Phosphoglycerate mutase (pgam1) in Xenopus tropicalis

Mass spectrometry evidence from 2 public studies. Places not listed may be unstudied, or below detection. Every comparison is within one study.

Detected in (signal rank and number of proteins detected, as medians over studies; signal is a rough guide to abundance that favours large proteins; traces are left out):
embryo | #160 of 1900 (1 study)
toe tip | #400 of 2300 (1 study)
toe tip with claw | #470 of 2100 (1 study)
back skin | #690 of 2100 (1 study)